== Proteins co-purifying with the MCP-VIRF2-HSF1 CRISPR activator versus unfused MCP in human HEK293T cells ==

CRISPR activators of this kind tether activation domains to target genes through the MS2 coat protein (MCP), which binds RNA hairpins built into the guide RNA of a catalytically dead Cas9. This bait carries the VIRF2 and HSF1 activation domains, in the reverse order of an HSF1-VIRF2 construct. It was FLAG-tagged and affinity-purified from HEK293T cells expressing dCas9 and a CXCR4-targeting guide, and compared with FLAG-tagged MCP that has no activation domain.

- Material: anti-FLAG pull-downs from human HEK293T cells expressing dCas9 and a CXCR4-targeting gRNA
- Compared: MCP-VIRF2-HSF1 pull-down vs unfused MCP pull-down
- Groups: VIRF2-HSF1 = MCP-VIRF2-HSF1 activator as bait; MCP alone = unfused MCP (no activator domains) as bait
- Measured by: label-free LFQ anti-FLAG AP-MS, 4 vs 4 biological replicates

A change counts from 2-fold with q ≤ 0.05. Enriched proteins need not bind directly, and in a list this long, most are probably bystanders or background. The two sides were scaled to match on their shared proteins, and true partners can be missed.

Of 522 proteins tested, 129 were enriched.

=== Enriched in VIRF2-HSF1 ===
Myosin-9 (MYH9) [P35579]: 70×, q=5e-06; Heat shock 70 kDa protein 4L (HSPA4L) [O95757]: 51×, q=7e-06; Coatomer subunit alpha (COPA) [P53621]: 29×, q=3e-07; Leucine-rich PPR motif-containing protein, mitochondrial (LRPPRC) [P42704]: 21×, q=3e-07; Heat shock protein 105 kDa (HSPH1) [Q92598]: 19×, q=4e-06; Cytoplasmic dynein 1 heavy chain 1 (DYNC1H1) [Q14204]: 16×, q=1e-07; Focadhesin (FOCAD) [Q5VW36]: 12×, q=1e-05; Structural maintenance of chromosomes protein 3 (SMC3) [Q9UQE7]: 12×, q=6e-06; Staphylococcal nuclease domain-containing protein 1 (SND1) [Q7KZF4]: 12×, q=8e-05; Metastasis-associated protein MTA1 (MTA1) [Q13330]: 11×, q=1e-05; Non-selective voltage-gated ion channel VDAC2 (VDAC2) [P45880]: 11×, q=8e-06; Structural maintenance of chromosomes protein 1A (SMC1A) [Q14683]: 11×, q=8e-06; Lamina-associated polypeptide 2, isoforms beta/gamma (TMPO) [P42167]: 11×, q=4e-06; Chromodomain-helicase-DNA-binding protein 4 (CHD4) [Q14839]: 9.5×, q=3e-06; SWI/SNF-related matrix-associated actin-dependent regulator of chromatin subfamily A member 5 (SMARCA5) [O60264]: 9×, q=4e-06; Nucleoside diphosphate kinase B (NME2/NME2P1) [P22392]: 8.8×, q=5e-09; Metastasis-associated protein MTA2 (MTA2) [O94776]: 8.6×, q=0.001; MICOS complex subunit MIC60 (IMMT) [Q16891]: 7.2×, q=3e-05; ATPase family AAA domain-containing protein 3B (ATAD3B) [Q5T9A4]: 6.9×, q=0.002; Filamin-B (FLNB) [O75369]: 6.7×, q=6e-06; Bcl-2-associated transcription factor 1 (BCLAF1) [Q9NYF8]: 6.7×, q=8e-08; Melanoma-associated antigen D2 (MAGED2) [Q9UNF1]: 6.6×, q=2e-06.
Thyroid hormone receptor-associated protein 3 (THRAP3) [Q9Y2W1]: 6.6×, q=5e-07; Coatomer subunit beta' (COPB2) [P35606]: 6.3×, q=2e-06; Pre-mRNA-processing factor 6 (PRPF6) [O94906]: 6×, q=8e-07; Polymerase delta-interacting protein 3 (POLDIP3) [Q9BY77]: 5.9×, q=0.0002; Cell death regulator Aven (AVEN) [Q9NQS1]: 5.8×, q=8e-05; Band 4.1-like protein 2 (EPB41L2) [O43491]: 5.7×, q=1e-05; DnaJ homolog subfamily A member 2 (DNAJA2) [O60884]: 5.5×, q=3e-06; Kinesin light chain 1 (KLC1) [Q07866]: 5.5×, q=6e-05; Heat shock 70 kDa protein 1B (HSPA1B/HSPA1A) [P0DMV9]: 5.5×, q=3e-09; Trifunctional enzyme subunit beta, mitochondrial (HADHB) [P55084]: 5.4×, q=0.0002; Cell division cycle and apoptosis regulator protein 1 (CCAR1) [Q8IX12]: 5.3×, q=5e-06; Heat shock cognate 71 kDa protein (HSPA8) [P11142]: 5.3×, q=3e-09; Dolichyl-diphosphooligosaccharide--protein glycosyltransferase subunit 1 (RPN1) [P04843]: 5×, q=3e-06; Eukaryotic translation initiation factor 3 subunit B (EIF3B) [P55884]: 4.8×, q=0.0006; Trifunctional enzyme subunit alpha, mitochondrial (HADHA) [P40939]: 4.7×, q=0.002; Myosin regulatory light chain 12A (MYL12A/MYL12B/MYL9) [P19105]: 4.4×, q=2e-05; FACT complex subunit SPT16 (SUPT16H) [Q9Y5B9]: 4.4×, q=6e-05; Clathrin heavy chain 1 (CLTC) [Q00610]: 4.3×, q=4e-06; SURP and G-patch domain-containing protein 2 (SUGP2) [Q8IX01]: 4.3×, q=7e-05; Protein arginine N-methyltransferase 1 (PRMT1) [Q99873]: 4.1×, q=7e-05; Transcription intermediary factor 1-beta (TRIM28) [Q13263]: 4.1×, q=0.01; Stress-70 protein, mitochondrial (HSPA9) [P38646]: 3.9×, q=1e-07.
Enhancer of rudimentary homolog (ERH) [P84090]: 3.7×, q=2e-06; Histone-binding protein RBBP4 (RBBP4) [Q09028]: 3.4×, q=6e-08; Myosin light polypeptide 6 (MYL6) [P60660]: 3.4×, q=7e-05; Microtubule-associated protein 4 (MAP4) [P27816]: 3.4×, q=0.004; Histone-binding protein RBBP7 (RBBP7) [Q16576]: 3.4×, q=4e-05; Transcription initiation factor TFIID subunit 4 (TAF4) [O00268]: 3.4×, q=0.0005; Leucine--tRNA ligase, cytoplasmic (LARS1) [Q9P2J5]: 3.3×, q=3e-06; DNA replication licensing factor MCM5 (MCM5) [P33992]: 3.2×, q=0.0003; 26S proteasome non-ATPase regulatory subunit 1 (PSMD1) [Q99460]: 3.1×, q=0.0004; Isoleucine--tRNA ligase, cytoplasmic (IARS1) [P41252]: 3×, q=1e-05; Splicing factor 3B subunit 6 (SF3B6) [Q9Y3B4]: 2.9×, q=0.0007; Fatty acid synthase (FASN) [P49327]: 2.9×, q=0.001; ATP synthase F(1) complex subunit alpha, mitochondrial (ATP5F1A) [P25705]: 2.9×, q=2e-06; Prohibitin-2 (PHB2) [Q99623]: 2.8×, q=7e-06; ADP/ATP translocase 2 (SLC25A5) [P05141]: 2.7×, q=2e-06; General transcription factor II-I (GTF2I) [P78347]: 2.7×, q=5e-05; Tubulin alpha-1C chain (TUBA1C) [Q9BQE3]: 2.7×, q=0.001; Kinesin-1 heavy chain (KIF5B) [P33176]: 2.5×, q=0.0005; ATP synthase F(1) complex subunit beta, mitochondrial (ATP5F1B) [P06576]: 2.5×, q=0.004; Histone deacetylase 1 (HDAC1) [Q13547]: 2.4×, q=8e-05; Eukaryotic translation initiation factor 3 subunit C (EIF3C/EIF3CL) [Q99613]: 2.4×, q=8e-06; Replication factor C subunit 3 (RFC3) [P40938]: 2.4×, q=0.0002.
Myosin-10 (MYH10) [P35580]: 2.4×, q=0.003; Ribose-phosphate pyrophosphokinase 1 (PRPS1/PRPS2) [P60891]: 2.4×, q=0.0007; Serine/arginine-rich splicing factor 7 (SRSF7) [Q16629]: 2.3×, q=0.0003; Low molecular weight phosphotyrosine protein phosphatase (ACP1) [P24666]: 2.3×, q=7e-06; Phosphorylated adapter RNA export protein (PHAX) [Q9H814]: 2.2×, q=0.0001; Membrane-associated progesterone receptor component 1 (PGRMC1) [O00264]: 2.2×, q=1e-05; Procollagen galactosyltransferase 1 (COLGALT1) [Q8NBJ5]: 2.2×, q=5e-05; 26S proteasome non-ATPase regulatory subunit 3 (PSMD3) [O43242]: 2.2×, q=3e-05; Vacuolar protein sorting-associated protein 35 (VPS35) [Q96QK1]: 2.2×, q=3e-06; DnaJ homolog subfamily A member 1 (DNAJA1) [P31689]: 2.2×, q=0.04; Tubulin beta-2B chain (TUBB2B) [Q9BVA1]: 2.1×, q=4e-06; Vacuolar protein sorting-associated protein 26A (VPS26A) [O75436]: 2.1×, q=0.002; Apoptosis-inducing factor 1, mitochondrial (AIFM1) [O95831]: 2.1×, q=2e-05; Mitochondrial import inner membrane translocase subunit TIM50 (TIMM50) [Q3ZCQ8]: 2.1×, q=0.0001; Probable ATP-dependent RNA helicase DDX23 (DDX23) [Q9BUQ8]: 2×, q=0.001; Eukaryotic translation initiation factor 3 subunit I (EIF3I) [Q13347]: 2×, q=0.0002.

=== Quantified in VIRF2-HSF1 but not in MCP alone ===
CREB-binding protein (CREBBP) [Q92793]: 4/4 replicates; Transformation/transcription domain-associated protein (TRRAP) [Q9Y4A5]: 4/4 replicates; Histone acetyltransferase p300 (EP300) [Q09472]: 4/4 replicates; 2,4-dienoyl-CoA reductase [(3E)-enoyl-CoA-producing], mitochondrial (DECR1) [Q16698]: 4/4 replicates; Barrier-to-autointegration factor (BANF1) [O75531]: 4/4 replicates; Protein RRP5 homolog (PDCD11) [Q14690]: 4/4 replicates; Reticulocalbin-2 (RCN2) [Q14257]: 4/4 replicates; Ras GTPase-activating-like protein IQGAP1 (IQGAP1) [P46940]: 4/4 replicates; Endoplasmic reticulum-Golgi intermediate compartment protein 1 (ERGIC1) [Q969X5]: 4/4 replicates; SWI/SNF-related matrix-associated actin-dependent regulator of chromatin subfamily A member 4 (SMARCA4) [P51532]: 4/4 replicates; Acyl-CoA dehydrogenase family member 11 (ACAD11) [Q709F0]: 4/4 replicates; Extended synaptotagmin-2 (ESYT2) [A0FGR8]: 4/4 replicates; Aldehyde dehydrogenase family 3 member A2 (ALDH3A2) [P51648]: 4/4 replicates.
Electrogenic aspartate/glutamate antiporter SLC25A13, mitochondrial (SLC25A13) [Q9UJS0]: 4/4 replicates; Glutamine--fructose-6-phosphate aminotransferase [isomerizing] 1 (GFPT1) [Q06210]: 4/4 replicates; Cytoskeleton-associated protein 5 (CKAP5) [Q14008]: 4/4 replicates; Sodium/potassium-transporting ATPase subunit alpha-1 (ATP1A1) [P05023]: 4/4 replicates; Transcriptional repressor p66-alpha (GATAD2A) [Q86YP4]: 4/4 replicates; Host cell factor 1 (HCFC1) [P51610]: 4/4 replicates; Protein flightless-1 homolog (FLII) [Q13045]: 4/4 replicates; Insulin receptor substrate 4 (IRS4) [O14654]: 4/4 replicates; DNA topoisomerase 2-beta (TOP2B) [Q02880]: 4/4 replicates; Rho guanine nucleotide exchange factor 7 (ARHGEF7) [Q14155]: 4/4 replicates; Serine/threonine-protein phosphatase PGAM5, mitochondrial (PGAM5) [Q96HS1]: 4/4 replicates; Multifunctional protein CAD (CAD) [P27708]: 4/4 replicates; Nucleoside diphosphate kinase A (NME1) [P15531]: 4/4 replicates.
Hsp70-binding protein 1 (HSPBP1) [Q9NZL4]: 4/4 replicates; Intracellular hyaluronan-binding protein 4 (HABP4) [Q5JVS0]: 4/4 replicates; Enhancer of mRNA-decapping protein 3 (EDC3) [Q96F86]: 4/4 replicates; Keratin, type I cytoskeletal 18 (KRT18) [P05783]: 4/4 replicates; Methyl-CpG-binding domain protein 3 (MBD3) [O95983]: 4/4 replicates; ATP-dependent 6-phosphofructokinase, muscle type (PFKM) [P08237]: 4/4 replicates; Keratin, type II cytoskeletal 8 (KRT8) [P05787]: 4/4 replicates; Parafibromin (CDC73) [Q6P1J9]: 4/4 replicates; Histone acetyltransferase KAT2A (KAT2A) [Q92830]: 4/4 replicates; Transcriptional repressor p66-beta (GATAD2B) [Q8WXI9]: 4/4 replicates; Non-selective voltage-gated ion channel VDAC3 (VDAC3) [Q9Y277]: 4/4 replicates; cAMP-dependent protein kinase catalytic subunit alpha (PRKACA/PRKACB) [P17612]: 4/4 replicates; Probable serine carboxypeptidase CPVL (CPVL) [Q9H3G5]: 4/4 replicates.
Solute carrier family 25 member 3 (SLC25A3) [Q00325]: 4/4 replicates; Methionine--tRNA ligase, cytoplasmic (MARS1) [P56192]: 4/4 replicates; DNA repair protein RAD50 (RAD50) [Q92878]: 4/4 replicates; Sarcoplasmic/endoplasmic reticulum calcium ATPase 2 (ATP2A2) [P16615]: 4/4 replicates; Mitochondrial glutamate carrier 1 (SLC25A22/SLC25A18) [Q9H936]: 4/4 replicates; Transforming acidic coiled-coil-containing protein 2 (TACC2) [O95359]: 4/4 replicates; Cytospin-A (SPECC1L) [Q69YQ0]: 4/4 replicates; AP-3 complex subunit beta-1 (AP3B1) [O00203]: 4/4 replicates.

CREBBP, EP300, TRRAP and the SWI/SNF ATPase SMARCA4 were detected only with the activator. NuRD subunits (MTA1, MTA2, CHD4) and SMARCA5 were clearly enriched. Myosin-9, coatomer and mitochondrial proteins such as LRPPRC and VDAC2 are common nonspecific co-purifiers and should be read cautiously.